== Secreted proteins of an Aeromonas jandaei DSM 7311 adhesin deletion mutant (Ad3) compared with wild type ==

Aeromonas jandaei is a Gram-negative aquatic bacterium and opportunistic pathogen that uses large surface adhesins to attach to surfaces and host cells. The study made strains lacking one of two adhesin genes, craAj or lapAj; this comparison uses the strain designated Ad3. Mutant and wild-type cells were grown in LB broth at 30 °C for three hours, and the proteins released into the filtered culture supernatant were collected.

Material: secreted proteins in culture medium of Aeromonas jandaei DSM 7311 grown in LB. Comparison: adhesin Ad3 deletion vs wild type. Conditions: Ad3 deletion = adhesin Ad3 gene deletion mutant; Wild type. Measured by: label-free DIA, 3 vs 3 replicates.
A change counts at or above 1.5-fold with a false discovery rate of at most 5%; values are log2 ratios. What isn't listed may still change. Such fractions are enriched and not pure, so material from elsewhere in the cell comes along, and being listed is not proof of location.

Of 1771 proteins tested, none was higher and 2 lower in “Ad3 deletion” than in “Wild type”.

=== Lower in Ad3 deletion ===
choice-of-anchor_K_domain-containing_protein,_retention_module-containing_protein (NZ_CP149571.1_prot_LapAj_4052_[locus_tag): -1.6, 3/3 agree, q=3e-05; argininosuccinate_lyase (argH): -0.8, 3/3 agree, q=0.003.

The largest decrease is the retention-module adhesin LapAj, which suggests the Ad3 strain carries the lapAj deletion, although the protein is reduced rather than absent. Argininosuccinate lyase is also modestly lower.